# Cfap70 (Cilia and flagella associated protein 70), Rattus norvegicus

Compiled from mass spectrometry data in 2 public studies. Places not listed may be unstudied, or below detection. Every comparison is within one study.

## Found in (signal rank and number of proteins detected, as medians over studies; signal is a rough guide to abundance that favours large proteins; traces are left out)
• spermatocytes [rank 1400 of 4300 (1 study)]
• spermatids [rank 1500 of 4200 (1 study)]
• skeletal muscle [rank 1700 of 3400 (1 study)]
• testis [rank 3400 of 5600 (1 study)]

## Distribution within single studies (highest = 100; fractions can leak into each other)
• skeletal muscle 100, testis 36, lung 9